== Rattus norvegicus Apoc4 Apolipoprotein C-IV ==

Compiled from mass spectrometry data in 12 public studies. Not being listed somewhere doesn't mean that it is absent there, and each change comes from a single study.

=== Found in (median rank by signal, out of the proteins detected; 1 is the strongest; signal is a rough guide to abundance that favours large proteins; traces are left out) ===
* blood  #99 of 1400 (1 study)
* blood plasma  #170 of 670 (2 studies, 140 to 190)
* cerebrospinal fluid  #550 of 990 (1 study)
* liver  #1300 of 3300 (4 studies, 1000 to 3200)
* heart left ventricle  #2500 of 3900 (1 study)
* heart  #2800 of 4600 (5 studies, 1300 to 4200)

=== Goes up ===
* liver of rats | ZSF1 obese HFpEF vs WKY control | 2.2× (n=5)
* lung tissue of rats | 3 h after oleic acid vs before treatment | 5.6× (n=3)
* lung tissue of rats | 6 h after oleic acid vs before treatment | 2.7× (n=3)
* spinal cord of adult Sprague-Dawley rats | cryoapplication spinal cord injury site vs intact (15 h) | 4.1× (n=2)